Title: ZEAMMB73_Zm00001d038649, 14-3-3-like protein GF14 nu in Zea mays

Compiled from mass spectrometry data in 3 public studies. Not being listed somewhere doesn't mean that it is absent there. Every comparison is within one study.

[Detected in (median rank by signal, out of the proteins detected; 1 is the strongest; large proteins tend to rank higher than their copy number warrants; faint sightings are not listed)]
embryo [no. 840 of 1700 (1 study)]
root [no. 1200 of 2200 (1 study)]

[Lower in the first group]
callus induced from immature embryo (one month) vs immature embryo — callus induced in culture from immature zygotic embryos of maize Tuxpeño VS-535 vs immature zygotic embryos of maize Tuxpeño VS-535 — 2.8x (n=3)
mature embryo vs immature embryo — mature zygotic embryos of maize Tuxpeño VS-535 vs immature zygotic embryos of maize Tuxpeño VS-535 — quantified only in Immature embryo (n=3)
Herbaspirillum seropedicae HRC54 inoculation vs uninoculated — roots of maize seedlings (var. Dekalb 7815) grown in CaCl2 solution — 3.6x (n=3)